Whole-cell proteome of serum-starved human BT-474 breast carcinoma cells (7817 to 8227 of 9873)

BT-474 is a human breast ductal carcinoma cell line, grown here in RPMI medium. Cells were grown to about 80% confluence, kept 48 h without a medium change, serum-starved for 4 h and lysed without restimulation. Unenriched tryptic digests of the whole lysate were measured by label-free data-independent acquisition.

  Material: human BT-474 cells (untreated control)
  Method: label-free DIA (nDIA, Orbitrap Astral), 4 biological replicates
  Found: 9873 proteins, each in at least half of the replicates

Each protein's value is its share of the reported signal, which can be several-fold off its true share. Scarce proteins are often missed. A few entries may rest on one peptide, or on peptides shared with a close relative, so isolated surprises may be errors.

  Ceramide synthase 4 (CERS4) — 4.9 ppm
  IQ calmodulin-binding motif-containing protein 1 (IQCB1) — 4.9 ppm
  Centrosomal protein of 128 kDa (CEP128) — 4.9 ppm
  Retinoic acid receptor gamma (RARG) — 4.9 ppm
  Peroxisomal trans-2-enoyl-CoA reductase (PECR) — 4.9 ppm
  Tubulin polymerization-promoting protein (TPPP) — 4.9 ppm
  Uncharacterized protein NKAPD1 (NKAPD1) — 4.9 ppm
  Cytochrome c oxidase assembly factor 8 (COA8) — 4.9 ppm
  Cyclin-dependent kinase inhibitor 1 (CDKN1A) — 4.9 ppm
  Diacylglycerol kinase eta (DGKH) — 4.9 ppm
  SHC SH2 domain-binding protein 1 (SHCBP1) — 4.9 ppm
  Metallo-beta-lactamase domain-containing protein 1 (MBLAC1) — 4.9 ppm
  Phosphatidate phosphatase LPIN3 (LPIN3) — 4.9 ppm
  Cytosolic carboxypeptidase 1 (AGTPBP1) — 4.9 ppm
  S-adenosylmethionine decarboxylase proenzyme (AMD1) — 4.9 ppm
  Uncharacterized protein KIAA0040 (KIAA0040) — 4.9 ppm
  Zinc finger protein 140 (ZNF140) — 4.8 ppm
  RING finger and CHY zinc finger domain-containing protein 1 (RCHY1) — 4.8 ppm
  BTB/POZ domain-containing adapter for CUL3-mediated RhoA degradation protein 1 (KCTD13) — 4.8 ppm, seen in 3 of 4
  S phase cyclin A-associated protein in the endoplasmic reticulum (SCAPER) — 4.8 ppm
  Transmembrane protein 59 (TMEM59) — 4.8 ppm
  LysM and putative peptidoglycan-binding domain-containing protein 1 (LYSMD1) — 4.8 ppm
  Synaptotagmin-17 (SYT17) — 4.8 ppm
  Serine/arginine-rich splicing factor 8 (SRSF8) — 4.8 ppm
  SH2 domain-containing adapter protein B (SHB) — 4.8 ppm
  Teneurin-3 (TENM3) — 4.8 ppm
  Proton-coupled folate transporter (SLC46A1) — 4.8 ppm
  C-myc promoter-binding protein (DENND4A) — 4.8 ppm
  Voltage-dependent calcium channel subunit alpha-2/delta-2 (CACNA2D2) — 4.8 ppm
  Centrosomal protein of 120 kDa (CEP120) — 4.8 ppm
  Integral membrane protein 2C (ITM2C) — 4.8 ppm
  Protein Jade-1 (JADE1) — 4.8 ppm
  SLAIN motif-containing protein 1 (SLAIN1) — 4.8 ppm, seen in 3 of 4
  Protein S100-A9 (S100A9) — 4.8 ppm
  Regulator of G-protein signaling 19 (RGS19) — 4.8 ppm
  DnaJ homolog subfamily B member 5 (DNAJB5) — 4.8 ppm
  Band 4.1-like protein 4B (EPB41L4B) — 4.8 ppm
  SEC14 domain and spectrin repeat-containing protein 1 (SESTD1) — 4.8 ppm
  Palmitoyltransferase ZDHHC18 (ZDHHC18) — 4.8 ppm
  Glucosaminyl-phosphatidylinositol-acyltransferase PIGW (PIGW) — 4.8 ppm
  RalBP1-associated Eps domain-containing protein 2 (REPS2) — 4.8 ppm
  Vacuolar fusion protein MON1 homolog A (MON1A) — 4.8 ppm
  Lysine-specific demethylase 6B (KDM6B) — 4.8 ppm
  Cytochrome P450 1A2 (CYP1A2) — 4.8 ppm
  Sorting nexin-16 (SNX16) — 4.8 ppm
  Endonuclease/exonuclease/phosphatase family domain-containing protein 1 (EEPD1) — 4.8 ppm
  Ankyrin repeat and SOCS box protein 1 (ASB1) — 4.8 ppm
  Mitochondrial nucleoid-associated protein 1 (MTNAP1) — 4.8 ppm
  Homeobox protein Meis2 (MEIS2) — 4.8 ppm
  Serologically defined colon cancer antigen 8 (SDCCAG8) — 4.8 ppm
  Mitochondrial nicotinamide adenine dinucleotide transporter SLC25A51 (SLC25A51) — 4.8 ppm
  F-box/LRR-repeat protein 3 (FBXL3) — 4.8 ppm
  Apoptosis-resistant E3 ubiquitin protein ligase 1 (AREL1) — 4.8 ppm
  PHD finger protein 1 (PHF1) — 4.8 ppm
  Membrane-bound transcription factor site-2 protease (MBTPS2) — 4.8 ppm
  Protein O-mannosyl-transferase 2 (POMT2) — 4.8 ppm
  Protein FAM118B (FAM118B) — 4.8 ppm
  Mitochondrial inner membrane protease subunit 2 (IMMP2L) — 4.8 ppm
  Low-density lipoprotein receptor-related protein 8 (LRP8) — 4.8 ppm
  Sulfate transporter (SLC26A2) — 4.7 ppm
  Solute carrier family 23 member 2 (SLC23A2) — 4.7 ppm
  Zinc fingers and homeoboxes protein 1 (ZHX1) — 4.7 ppm
  KICSTOR complex protein ITFG2 (ITFG2) — 4.7 ppm
  PAT complex subunit Asterix (WDR83OS) — 4.7 ppm
  Achaete-scute homolog 2 (ASCL2) — 4.7 ppm
  WD repeat-containing protein 62 (WDR62) — 4.7 ppm
  Mitogen-activated protein kinase kinase kinase 6 (MAP3K6) — 4.7 ppm
  Lipoyl synthase, mitochondrial (LIAS) — 4.7 ppm
  Non-lysosomal glucosylceramidase (GBA2) — 4.7 ppm
  Protein LTO1 homolog (LTO1) — 4.7 ppm
  Uncharacterized protein C6orf62 (C6orf62) — 4.7 ppm
  Inhibitor of growth protein 4 (ING4) — 4.7 ppm
  Protein Aster-B (GRAMD1B) — 4.7 ppm
  Leucine-rich repeat neuronal protein 1 (LRRN1) — 4.7 ppm
  Ubiquitin carboxyl-terminal hydrolase 38 (USP38) — 4.7 ppm
  Butyrophilin subfamily 2 member A1 (BTN2A1) — 4.7 ppm
  Coiled-coil domain-containing protein 28A (CCDC28A) — 4.7 ppm
  cGMP-specific 3',5'-cyclic phosphodiesterase (PDE5A) — 4.7 ppm
  Cytohesin-1 (CYTH1) — 4.7 ppm
  Mdm2-binding protein (MTBP) — 4.7 ppm
  Peroxisomal coenzyme A diphosphatase NUDT7 (NUDT7) — 4.7 ppm
  Mitogen-activated protein kinase-binding protein 1 (MAPKBP1) — 4.7 ppm
  Glycogenin-2 (GYG2) — 4.7 ppm
  Rap guanine nucleotide exchange factor-like 1 (RAPGEFL1) — 4.7 ppm
  Retinol dehydrogenase 10 (RDH10) — 4.7 ppm
  Phospholipid phosphatase 1 (PLPP1) — 4.7 ppm
  Retinoblastoma-like protein 2 (RBL2) — 4.6 ppm
  Fibroblast growth factor receptor 3 (FGFR3) — 4.6 ppm
  C2 domain-containing protein 3 (C2CD3) — 4.6 ppm
  cAMP-dependent protein kinase inhibitor alpha (PKIA) — 4.6 ppm
  UBX domain-containing protein 2B (UBXN2B) — 4.6 ppm
  Cyclin-L2 (CCNL2) — 4.6 ppm
  DDB1- and CUL4-associated factor 15 (DCAF15) — 4.6 ppm
  Cytochrome P450 2U1 (CYP2U1) — 4.6 ppm
  Protein C-mannosyl-transferase DPY19L3 (DPY19L3) — 4.6 ppm
  E3 ubiquitin-protein ligase TRAF7 (TRAF7) — 4.6 ppm
  SH2 domain-containing protein 3A (SH2D3A) — 4.6 ppm
  Protein-tyrosine sulfotransferase 2 (TPST2) — 4.6 ppm
  Polycomb group RING finger protein 3 (PCGF3) — 4.6 ppm
  Neuron navigator 1 (NAV1) — 4.6 ppm
  Beta-catenin-interacting protein 1 (CTNNBIP1) — 4.6 ppm
  Flt3-interacting zinc finger protein 1 (FIZ1) — 4.6 ppm
  Calcium and integrin-binding protein 1 (CIB1) — 4.6 ppm
  Serine/threonine-protein kinase LMTK2 (LMTK2) — 4.6 ppm
  Homeobox protein Hox-C10 (HOXC10) — 4.6 ppm
  Pleckstrin homology domain-containing family D member 1 (PLEKHD1) — 4.6 ppm
  TRAF3-interacting protein 1 (TRAF3IP1) — 4.6 ppm
  Homeobox protein PKNOX2 (PKNOX2) — 4.6 ppm
  DNA-directed RNA polymerase III subunit RPC7-like (POLR3GL) — 4.6 ppm
  3-hydroxy-3-methylglutaryl-coenzyme A reductase (HMGCR) — 4.6 ppm
  Bone morphogenetic protein receptor type-2 (BMPR2) — 4.6 ppm
  Roundabout homolog 1 (ROBO1) — 4.6 ppm
  Dystrobrevin beta (DTNB) — 4.6 ppm
  Prostate tumor-overexpressed gene 1 protein (PTOV1) — 4.6 ppm
  Breast cancer type 2 susceptibility protein (BRCA2) — 4.6 ppm
  Nucleic acid dioxygenase ALKBH1 (ALKBH1) — 4.6 ppm
  Ankyrin repeat domain-containing protein 11 (ANKRD11) — 4.6 ppm
  Tectonin beta-propeller repeat-containing protein 2 (TECPR2) — 4.6 ppm
  Transcriptional-regulating factor 1 (TRERF1) — 4.6 ppm
  AN1-type zinc finger protein 5 (ZFAND5) — 4.6 ppm
  Zinc finger protein 672 (ZNF672) — 4.6 ppm
  TIR domain-containing adapter molecule 1 (TICAM1) — 4.6 ppm
  Probable inactive tRNA-specific adenosine deaminase-like protein 3 (ADAT3) — 4.6 ppm
  Zinc finger protein 462 (ZNF462) — 4.6 ppm
  Golgi-associated kinase 1B (GASK1B) — 4.5 ppm
  UV radiation resistance-associated gene protein (UVRAG) — 4.5 ppm
  DNA-binding protein SATB2 (SATB2) — 4.5 ppm
  RCC1 and BTB domain-containing protein 1 (RCBTB1) — 4.5 ppm
  Peroxisome assembly protein 12 (PEX12) — 4.5 ppm
  F-box only protein 33 (FBXO33) — 4.5 ppm
  Pre-B-cell leukemia transcription factor 3 (PBX3) — 4.5 ppm
  Thioredoxin domain-containing protein 11 (TXNDC11) — 4.5 ppm
  Zinc finger protein OZF (ZNF146) — 4.5 ppm
  Pleckstrin homology domain-containing family H member 1 (PLEKHH1) — 4.5 ppm
  Cytoplasmic dynein 2 intermediate chain 1 (DYNC2I1) — 4.5 ppm
  Histone acetyltransferase KAT6B (KAT6B) — 4.5 ppm
  RNA-binding E3 ubiquitin-protein ligase MEX3C (MEX3C) — 4.5 ppm
  CMP-sialic acid transporter (SLC35A1) — 4.5 ppm
  tRNA N(3)-cytidine methyltransferase METTL2A (METTL2A) — 4.5 ppm
  Dimethylglycine dehydrogenase, mitochondrial (DMGDH) — 4.5 ppm
  PWWP domain-containing protein 2B (PWWP2B) — 4.5 ppm
  UDP-glucose:glycoprotein glucosyltransferase 2 (UGGT2) — 4.5 ppm
  Complement C1q tumor necrosis factor-related protein 6 (C1QTNF6) — 4.5 ppm
  Derlin-2 (DERL2) — 4.5 ppm
  Fermitin family homolog 3 (FERMT3) — 4.5 ppm
  Ubiquitin carboxyl-terminal hydrolase 9Y (USP9Y) — 4.5 ppm
  DNA-directed RNA polymerase III subunit RPC7 (POLR3G) — 4.5 ppm
  WD repeat domain phosphoinositide-interacting protein 1 (WIPI1) — 4.5 ppm
  Tetratricopeptide repeat protein 8 (TTC8) — 4.5 ppm
  UDP-GlcNAc:betaGal beta-1,3-N-acetylglucosaminyltransferase 8 (B3GNT8) — 4.5 ppm
  Differentially expressed in FDCP 8 homolog (DEF8) — 4.5 ppm
  Sphingosine-1-phosphate phosphatase 1 (SGPP1) — 4.5 ppm
  DNA repair protein RAD51 homolog 2 (RAD51B) — 4.5 ppm
  Zinc finger protein 791 (ZNF791) — 4.5 ppm
  Phosphatidylinositol 4,5-bisphosphate 5-phosphatase A (INPP5J) — 4.5 ppm
  Serine/threonine-protein kinase SIK2 (SIK2) — 4.5 ppm
  Catenin delta-2 (CTNND2) — 4.5 ppm
  PRELI domain-containing protein 1, mitochondrial (PRELID1) — 4.5 ppm
  Long-chain fatty acid transport protein 6 (SLC27A6) — 4.5 ppm
  Rho GTPase-activating protein 6 (ARHGAP6) — 4.5 ppm
  Coiled-coil domain-containing protein 120 (CCDC120) — 4.5 ppm
  Sialidase-3 (NEU3) — 4.5 ppm
  Zinc finger CCHC domain-containing protein 2 (ZCCHC2) — 4.5 ppm
  Leucine-rich repeat and calponin homology domain-containing protein 1 (LRCH1) — 4.5 ppm
  TBC1 domain family member 31 (TBC1D31) — 4.5 ppm
  Intraflagellar transport protein 74 homolog (IFT74) — 4.5 ppm
  Ras-related and estrogen-regulated growth inhibitor (RERG) — 4.5 ppm
  DNA excision repair protein ERCC-8 (ERCC8) — 4.5 ppm
  Proline and serine-rich protein 3 (PROSER3) — 4.4 ppm
  GTP-binding protein Di-Ras1 (DIRAS1) — 4.4 ppm
  5-aminolevulinate synthase, non-specific, mitochondrial (ALAS1) — 4.4 ppm
  Semaphorin-4B (SEMA4B) — 4.4 ppm
  Transmembrane and coiled-coil domain-containing protein 4 (TMCO4) — 4.4 ppm
  Heat shock 70 kDa protein 12A (HSPA12A) — 4.4 ppm
  Protein kinase C and casein kinase substrate in neurons protein 1 (PACSIN1) — 4.4 ppm
  Sodium channel modifier 1 (SCNM1) — 4.4 ppm
  Coiled-coil domain-containing protein 102A (CCDC102A) — 4.4 ppm
  Zinc finger and BTB domain-containing protein 17 (ZBTB17) — 4.4 ppm
  Zinc finger protein AEBP2 (AEBP2) — 4.4 ppm
  Myosin-11 (MYH11) — 4.4 ppm
  Uncharacterized protein C1orf53 (C1orf53) — 4.4 ppm
  Parvalbumin alpha (PVALB) — 4.4 ppm
  Alpha-L-iduronidase (IDUA) — 4.4 ppm
  Obscurin (OBSCN) — 4.4 ppm
  Iroquois-class homeodomain protein IRX-2 (IRX2) — 4.4 ppm
  Small integral membrane protein 11 (SMIM11) — 4.4 ppm
  Adiponectin receptor protein 2 (ADIPOR2) — 4.4 ppm
  Ras-related protein Rab-15 (RAB15) — 4.4 ppm
  Extracellular superoxide dismutase [Cu-Zn] (SOD3) — 4.4 ppm
  Retrotransposon Gag-like protein 8B (RTL8B) — 4.4 ppm
  Mediator of RNA polymerase II transcription subunit 26 (MED26) — 4.4 ppm
  Sodium/hydrogen exchanger 8 (SLC9A8) — 4.4 ppm
  Eukaryotic translation initiation factor 4E type 3 (EIF4E3) — 4.4 ppm
  Aryl hydrocarbon receptor repressor (AHRR) — 4.4 ppm
  N-acetyltransferase ESCO1 (ESCO1) — 4.4 ppm
  Protein Jumonji (JARID2) — 4.4 ppm
  E3 ubiquitin-protein ligase RNF216 (RNF216) — 4.4 ppm
  Glutamate-rich protein 1 (ERICH1) — 4.4 ppm
  Ubiquitin carboxyl-terminal hydrolase 30 (USP30) — 4.3 ppm
  Interferon gamma receptor 1 (IFNGR1) — 4.3 ppm
  Cyclic AMP-dependent transcription factor ATF-6 alpha (ATF6) — 4.3 ppm
  Protein EOLA1 (EOLA1) — 4.3 ppm
  Nuclear receptor-interacting protein 1 (NRIP1) — 4.3 ppm
  Protein rogdi homolog (ROGDI) — 4.3 ppm
  Ribosomal protein uL24-like (RPL26L1) — 4.3 ppm
  tRNA (cytosine(34)-C(5))-methyltransferase, mitochondrial (NSUN3) — 4.3 ppm
  Serine/threonine-protein kinase Nek2 (NEK2) — 4.3 ppm
  Enoyl-CoA hydratase domain-containing protein 3, mitochondrial (ECHDC3) — 4.3 ppm
  ATP-binding cassette sub-family A member 2 (ABCA2) — 4.3 ppm
  Zinc finger protein 3 (ZNF3) — 4.3 ppm
  Uncharacterized protein C6orf136 (C6orf136) — 4.3 ppm
  MAP kinase-activated protein kinase 5 (MAPKAPK5) — 4.3 ppm
  Uncharacterized aarF domain-containing protein kinase 2 (ADCK2) — 4.3 ppm
  Fas-activated serine/threonine kinase (FASTK) — 4.3 ppm
  UDP-GalNAc:beta-1,3-N-acetylgalactosaminyltransferase 2 (B3GALNT2) — 4.3 ppm
  Sorting nexin-21 (SNX21) — 4.3 ppm
  BTB/POZ domain-containing protein KCTD7 (KCTD7) — 4.3 ppm
  Bcl-2-like protein 11 (BCL2L11) — 4.3 ppm
  SANT and BTB domain regulator of class switch recombination (SANBR) — 4.3 ppm
  Ribitol-5-phosphate transferase FKTN (FKTN) — 4.3 ppm
  Transcription regulator protein BACH1 (BACH1) — 4.3 ppm
  Protein-serine O-palmitoleoyltransferase porcupine (PORCN) — 4.3 ppm
  Ubiquinol-cytochrome c reductase complex assembly factor 4 (UQCC4) — 4.3 ppm
  Peroxisomal targeting signal 2 receptor (PEX7) — 4.3 ppm
  AMMECR1-like protein (AMMECR1L) — 4.3 ppm
  Cyclin-dependent kinase 11A (CDK11A) — 4.3 ppm
  Homer protein homolog 2 (HOMER2) — 4.3 ppm
  Kelch-like protein 20 (KLHL20) — 4.3 ppm
  Speckle-type POZ protein (SPOP) — 4.3 ppm
  11-beta-hydroxysteroid dehydrogenase type 2 (HSD11B2) — 4.3 ppm
  Ras-related GTP-binding protein A (RRAGA) — 4.3 ppm
  N-acyl-aromatic-L-amino acid amidohydrolase (carboxylate-forming) (ACY3) — 4.3 ppm
  Zinc finger protein 703 (ZNF703) — 4.3 ppm
  Zinc finger protein 670 (ZNF670) — 4.3 ppm
  Peroxisomal membrane protein 11C (PEX11G) — 4.3 ppm
  ADP-ribosylation factor 1 (ARF1) — 4.3 ppm
  WD repeat domain-containing protein 83 (WDR83) — 4.3 ppm
  JmjC domain-containing protein 8 (JMJD8) — 4.3 ppm
  Protein mono-ADP-ribosyltransferase PARP16 (PARP16) — 4.3 ppm
  Transcription factor 7-like 2 (TCF7L2) — 4.3 ppm
  Centrosomal protein of 95 kDa (CEP95) — 4.3 ppm
  Ligand-dependent corepressor (LCOR) — 4.3 ppm
  Oncostatin-M-specific receptor subunit beta (OSMR) — 4.3 ppm
  Y-box-binding protein 2 (YBX2) — 4.3 ppm
  CLK4-associating serine/arginine rich protein (CLASRP) — 4.3 ppm
  Forkhead box protein O3B (FOXO3B) — 4.3 ppm
  Transmembrane protein 51 (TMEM51) — 4.3 ppm
  Coiled-coil domain-containing protein R3HCC1L (R3HCC1L) — 4.3 ppm
  Receptor expression-enhancing protein 1 (REEP1) — 4.3 ppm
  Cilia- and flagella-associated protein 54 (CFAP54) — 4.3 ppm
  Thromboxane-A synthase (TBXAS1) — 4.3 ppm
  E3 ubiquitin-protein ligase NEURL1B (NEURL1B) — 4.3 ppm
  WD repeat-containing protein 19 (WDR19) — 4.2 ppm
  Guanylate-binding protein 3 (GBP3) — 4.2 ppm
  Voltage-dependent L-type calcium channel subunit beta-2 (CACNB2) — 4.2 ppm
  TATA box-binding protein-associated factor RNA polymerase I subunit A (TAF1A) — 4.2 ppm
  Tubulin delta chain (TUBD1) — 4.2 ppm
  DNA-directed RNA polymerase III subunit RPC8 (POLR3H) — 4.2 ppm
  Ras GTPase-activating protein nGAP (RASAL2) — 4.2 ppm
  Chondroitin sulfate synthase 3 (CHSY3) — 4.2 ppm
  Protein TALPID3 (KIAA0586) — 4.2 ppm
  Zinc finger BED domain-containing protein 4 (ZBED4) — 4.2 ppm
  Protein cornichon homolog 2 (CNIH2) — 4.2 ppm
  SNF-related serine/threonine-protein kinase (SNRK) — 4.2 ppm
  RING finger protein 223 (RNF223) — 4.2 ppm
  Organic cation/carnitine transporter 2 (SLC22A5) — 4.2 ppm
  Phospholipid phosphatase 5 (PLPP5) — 4.2 ppm
  Dynamin-1 (DNM1) — 4.2 ppm
  Zinc finger protein 814 (ZNF814) — 4.2 ppm
  Coiled-coil domain-containing protein 88B (CCDC88B) — 4.2 ppm, seen in 3 of 4
  Protein lin-37 homolog (LIN37) — 4.2 ppm
  ZZ-type zinc finger-containing protein 3 (ZZZ3) — 4.2 ppm
  Adenylate cyclase type 9 (ADCY9) — 4.2 ppm
  UBX domain-containing protein 8 (UBXN8) — 4.2 ppm
  Retinoic acid receptor alpha (RARA) — 4.2 ppm
  EVI5-like protein (EVI5L) — 4.2 ppm
  Lysophosphatidic acid receptor 2 (LPAR2) — 4.2 ppm
  GPI alpha-1,4-mannosyltransferase I, catalytic subunit (PIGM) — 4.2 ppm
  Zinc finger protein 496 (ZNF496) — 4.2 ppm
  Probable ATP-dependent RNA helicase DDX60-like (DDX60L) — 4.2 ppm
  Ubiquitin thioesterase OTU1 (YOD1) — 4.2 ppm
  FUN14 domain-containing protein 1 (FUNDC1) — 4.2 ppm
  Suppressor of cytokine signaling 7 (SOCS7) — 4.2 ppm
  Transmembrane protein 101 (TMEM101) — 4.2 ppm
  Leucine-rich repeat-containing protein 42 (LRRC42) — 4.2 ppm
  BRD4-interacting chromatin-remodeling complex-associated protein-like (BICRAL) — 4.2 ppm
  Transmembrane protein 127 (TMEM127) — 4.2 ppm
  tRNA pseudouridine(38/39) synthase (PUS3) — 4.1 ppm
  Akirin-2 (AKIRIN2) — 4.1 ppm
  Max-like protein X (MLX) — 4.1 ppm
  OTU domain-containing protein 5 (OTUD5) — 4.1 ppm
  TBC1 domain family member 14 (TBC1D14) — 4.1 ppm
  Sterol regulatory element-binding protein 1 (SREBF1) — 4.1 ppm
  TRAF2 and NCK-interacting protein kinase (TNIK) — 4.1 ppm
  Plexin-B1 (PLXNB1) — 4.1 ppm
  Fibroblast growth factor receptor 4 (FGFR4) — 4.1 ppm
  Midnolin (MIDN) — 4.1 ppm
  Dynein regulatory complex protein 8 (EFCAB2) — 4.1 ppm
  Calcium release-activated calcium channel protein 1 (ORAI1) — 4.1 ppm
  Serine/threonine-protein kinase DCLK3 (DCLK3) — 4.1 ppm
  Rho GTPase-activating protein 21 (ARHGAP21) — 4.1 ppm
  Mesoderm induction early response protein 3 (MIER3) — 4.1 ppm
  Lymphocyte antigen 6E (LY6E) — 4.1 ppm
  Small nuclear ribonucleoprotein-associated proteins B and B' (SNRPB) — 4.1 ppm
  Zinc finger protein 14 (ZNF14) — 4.1 ppm
  Immediate early response gene 5-like protein (IER5L) — 4.1 ppm
  Zinc finger protein with KRAB and SCAN domains 8 (ZKSCAN8) — 4.1 ppm
  Dysferlin (DYSF) — 4.1 ppm
  Spindlin-2B (SPIN2B) — 4.1 ppm
  Tripartite motif-containing protein 44 (TRIM44) — 4.1 ppm
  Dual specificity testis-specific protein kinase 2 (TESK2) — 4.1 ppm
  Peptidyl-glycine alpha-amidating monooxygenase (PAM) — 4.1 ppm
  Zinc finger protein 443 (ZNF443) — 4.1 ppm
  Endogenous retroviral envelope protein HEMO (ERVMER34-1) — 4.1 ppm
  Pleckstrin homology domain-containing family G member 4B (PLEKHG4B) — 4.1 ppm
  Multiple epidermal growth factor-like domains protein 9 (MEGF9) — 4.1 ppm
  Trinucleotide repeat-containing gene 6A protein (TNRC6A) — 4.1 ppm
  Zinc finger and BTB domain-containing protein 42 (ZBTB42) — 4.1 ppm
  Uncharacterized protein C9orf152 (C9orf152) — 4.1 ppm
  Sodium/hydrogen exchanger 7 (SLC9A7) — 4.1 ppm
  F-box/LRR-repeat protein 17 (FBXL17) — 4.1 ppm
  Copine-7 (CPNE7) — 4.1 ppm
  Aprataxin and PNK-like factor (APLF) — 4.1 ppm
  Apoptosis regulator Bcl-2 (BCL2) — 4.1 ppm
  Dimethylaniline monooxygenase [N-oxide-forming] 4 (FMO4) — 4.1 ppm
  Zinc finger BED domain-containing protein 5 (ZBED5) — 4.1 ppm
  E3 ubiquitin-protein ligase TRIM62 (TRIM62) — 4.1 ppm
  BTB/POZ domain-containing protein KCTD9 (KCTD9) — 4.1 ppm
  BTB/POZ domain-containing protein 1 (BTBD1) — 4 ppm
  Beclin 1-associated autophagy-related key regulator (ATG14) — 4 ppm
  Acyl-CoA dehydrogenase family member 11 (ACAD11) — 4 ppm
  Golgi apparatus membrane protein TVP23 homolog C (TVP23C) — 4 ppm
  SS18-like protein 2 (SS18L2) — 4 ppm
  Alpha/beta hydrolase domain-containing protein 17C (ABHD17C) — 4 ppm
  Protein C3orf33 (C3orf33) — 4 ppm
  Transcription factor HIVEP2 (HIVEP2) — 4 ppm
  Vasculin (GPBP1) — 4 ppm
  Zinc finger protein 44 (ZNF44) — 4 ppm
  BCL2/adenovirus E1B 19 kDa protein-interacting protein 3 (BNIP3) — 4 ppm
  Denticleless protein homolog (DTL) — 4 ppm
  Zinc finger and SCAN domain-containing protein 26 (ZSCAN26) — 4 ppm
  Transcription elongation factor A protein-like 1 (TCEAL1) — 4 ppm
  Single-stranded DNA-binding protein 4 (SSBP4) — 4 ppm
  Pre-rRNA-processing protein TSR2 homolog (TSR2) — 4 ppm
  Ephrin type-B receptor 2 (EPHB2) — 4 ppm
  Glycogen phosphorylase, liver form (PYGL) — 4 ppm
  Zinc finger protein 773 (ZNF773) — 4 ppm
  Pleckstrin homology domain-containing family H member 3 (PLEKHH3) — 4 ppm
  SIN3-HDAC complex-associated factor (SINHCAF) — 4 ppm
  Calcium/calmodulin-dependent protein kinase type 1 (CAMK1) — 4 ppm, seen in 2 of 4
  Complement factor H-related protein 5 (CFHR5) — 4 ppm
  B-cell CLL/lymphoma 7 protein family member A (BCL7A) — 4 ppm
  SUMO-interacting motif-containing protein 1 (SIMC1) — 4 ppm
  E3 ubiquitin-protein ligase SMURF2 (SMURF2) — 4 ppm
  Acyl-coenzyme A thioesterase THEM4 (THEM4) — 4 ppm, seen in 3 of 4
  Pleckstrin homology domain-containing family M member 1 (PLEKHM1) — 4 ppm
  Homologous-pairing protein 2 homolog (PSMC3IP) — 4 ppm
  N-acetylneuraminate (7)9-O-acetyltransferase (CASD1) — 4 ppm
  Meiotic nuclear division protein 1 homolog (MND1) — 3.9 ppm
  Intraflagellar transport protein 56 (IFT56) — 3.9 ppm
  Calcium/calmodulin-dependent protein kinase II inhibitor 2 (CAMK2N2) — 3.9 ppm
  Arf-GAP with coiled-coil, ANK repeat and PH domain-containing protein 3 (ACAP3) — 3.9 ppm
  Cystatin-A (CSTA) — 3.9 ppm
  Transmembrane protein 138 (TMEM138) — 3.9 ppm, seen in 3 of 4
  Cadherin EGF LAG seven-pass G-type receptor 2 (CELSR2) — 3.9 ppm
  Glucose-induced degradation protein 4 homolog (GID4) — 3.9 ppm
  WD repeat-containing protein 5B (WDR5B) — 3.9 ppm
  Fatty-acid amide hydrolase 2 (FAAH2) — 3.9 ppm
  UPF0729 protein C18orf32 (C18orf32) — 3.9 ppm
  WD repeat-containing protein 25 (WDR25) — 3.9 ppm
  RNA exonuclease 1 homolog (REXO1) — 3.9 ppm
  Nucleolar protein 12 (NOL12) — 3.9 ppm
  Zinc finger protein 783 (ZNF783) — 3.9 ppm
  Zinc finger protein 480 (ZNF480) — 3.9 ppm
  MORC family CW-type zinc finger protein 4 (MORC4) — 3.9 ppm
  Protein FAM204A (FAM204A) — 3.9 ppm
  Uncharacterized protein C10orf67, mitochondrial (C10orf67) — 3.9 ppm
  G kinase-anchoring protein 1 (GKAP1) — 3.9 ppm
  Zinc finger protein 30 homolog (ZFP30) — 3.9 ppm
  Reticulon-2 (RTN2) — 3.9 ppm
  Equilibrative nucleoside transporter 3 (SLC29A3) — 3.9 ppm
  Nostrin (NOSTRIN) — 3.9 ppm
  SOSS complex subunit B2 (NABP1) — 3.9 ppm
  Protein-L-isoaspartate O-methyltransferase domain-containing protein 2 (PCMTD2) — 3.9 ppm
  Asparagine synthetase domain-containing protein 1 (ASNSD1) — 3.9 ppm
  Histone-lysine N-methyltransferase SETD5 (SETD5) — 3.9 ppm
  DNA repair and recombination protein RAD54-like (RAD54L) — 3.9 ppm
  UPF0606 protein KIAA1549 (KIAA1549) — 3.9 ppm
  Low-density lipoprotein receptor-related protein 5 (LRP5) — 3.9 ppm
  Inositol polyphosphate-5-phosphatase A (INPP5A) — 3.9 ppm
  Sodium- and chloride-dependent GABA transporter 3 (SLC6A11) — 3.9 ppm
  Protein-tyrosine sulfotransferase 1 (TPST1) — 3.9 ppm
  DDB1- and CUL4-associated factor 10 (DCAF10) — 3.9 ppm
  D-ribitol-5-phosphate cytidylyltransferase (CRPPA) — 3.9 ppm
  Vimentin-type intermediate filament-associated coiled-coil protein (VMAC) — 3.9 ppm
  Protein N-lysine methyltransferase METTL21D (VCPKMT) — 3.9 ppm
  Ankyrin repeat and SOCS box protein 8 (ASB8) — 3.9 ppm
  Rhotekin-2 (RTKN2) — 3.9 ppm
  Serine/threonine-protein kinase STK11 (STK11) — 3.9 ppm
  DIS3-like exonuclease 1 (DIS3L) — 3.9 ppm
  Homeobox protein Hox-C9 (HOXC9) — 3.9 ppm
  GATOR1 complex protein DEPDC5 (DEPDC5) — 3.9 ppm
  Formin-1 (FMN1) — 3.8 ppm
  Ankyrin repeat domain-containing protein SOWAHA (SOWAHA) — 3.8 ppm, seen in 3 of 4
  Zinc finger protein 845 (ZNF845) — 3.8 ppm
  Guanine nucleotide exchange factor DBS (MCF2L) — 3.8 ppm
  Chromobox protein homolog 7 (CBX7) — 3.8 ppm
  DENN domain-containing protein 5A (DENND5A) — 3.8 ppm
  Ribonucleoprotein PTB-binding 2 (RAVER2) — 3.8 ppm
  Uncharacterized protein C11orf52 (C11orf52) — 3.8 ppm
  Protein VCF1 (VCF1) — 3.8 ppm